## Escherichia coli Divalent-cation tolerance protein CutA (cutA)

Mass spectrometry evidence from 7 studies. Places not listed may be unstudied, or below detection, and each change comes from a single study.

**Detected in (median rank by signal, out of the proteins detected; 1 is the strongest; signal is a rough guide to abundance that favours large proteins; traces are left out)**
* cultured cells	#1200 of 2100 (6 studies, 950 to 1700)

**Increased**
* Escherichia coli K-12 MG1655 cells grown in MOPS glucose minimal medium | aerobic vs anaerobic growth, wild type | 5.1-fold (n=3)
* Escherichia coli BW25113 cells grown in Mueller Hinton broth, exponential phase | tolC ybjP double deletion vs wild type, exponential phase | quantified only in ΔtolC ΔybjP exponential (n=3)

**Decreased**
* Escherichia coli BW25113 cells grown in M9 minimal medium | glucose plus casamino acids vs glucose only, wild type | quantified only in WT glucose (n=3)
* Escherichia coli cells grown in M9 minimal medium | glucose plus casamino acids vs glucose only, strain LY177 | 1.8-fold (n=3)

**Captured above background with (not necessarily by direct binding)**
* soluble lysate of Escherichia coli on Ni-NTA columns | Resc4 pull-down vs column without bait | quantified only in Resc4 bait (n=2)